# Homo sapiens Triggering receptor expressed on myeloid cells 1 (TREM1)

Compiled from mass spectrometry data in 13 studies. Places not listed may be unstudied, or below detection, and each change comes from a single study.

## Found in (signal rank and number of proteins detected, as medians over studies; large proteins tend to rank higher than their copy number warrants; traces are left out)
  bronchoalveolar lavage fluid [rank 1500 of 3300 (2 studies, 1200 to 1800)]
  blood neutrophils [rank 1900 of 2800 (3 studies, 1400 to 2900)]
  neutrophils [rank 2700 of 3900 (2 studies, 1900 to 3400)]
  monocyte-derived macrophages [rank 3000 of 4300 (1 study)]
  lung [rank 5800 of 9800 (2 studies, 5500 to 6100)]

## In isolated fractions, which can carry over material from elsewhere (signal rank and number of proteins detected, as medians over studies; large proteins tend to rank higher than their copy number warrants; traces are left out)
  CD14+ monocytes, cell surface [rank 48 of 500 (1 study)]
  monocytes, cell surface [rank 89 of 500 (1 study)]

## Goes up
  LPS (24 h) vs unstimulated [human iPSC-derived macrophages (KOLF2 line) differentiated in culture]: 1.9-fold (n=3)

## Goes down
  squamous cell carcinoma vs adenocarcinoma [early-stage non-small cell lung cancer tumours]: 1.3-fold (n=32)
  large cell neuroendocrine carcinoma vs adenocarcinoma [early-stage non-small cell lung cancer tumours]: 1.7-fold (n=10)